## aldh7a1 (aldehyde dehydrogenase (NAD(+))) in Xenopus tropicalis

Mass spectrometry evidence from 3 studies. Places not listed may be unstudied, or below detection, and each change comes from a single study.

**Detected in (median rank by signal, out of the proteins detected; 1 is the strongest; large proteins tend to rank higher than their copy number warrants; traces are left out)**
  embryo — #91 of 1900 (1 study)
  back skin — #200 of 2100 (1 study)
  toe tip — #230 of 2300 (1 study)
  toe tip with claw — #430 of 2100 (1 study)

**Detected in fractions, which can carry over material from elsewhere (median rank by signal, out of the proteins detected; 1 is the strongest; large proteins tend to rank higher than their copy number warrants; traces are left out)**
  skin, stratum corneum — #240 of 1200 (1 study)

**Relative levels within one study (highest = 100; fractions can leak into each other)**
  back skin 100, toe tip 80, toe tip with claw 43

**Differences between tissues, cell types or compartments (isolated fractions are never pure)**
  clawed inner toe tips vs back skin [Xenopus tropicalis]: 2.3-fold lower (n=3)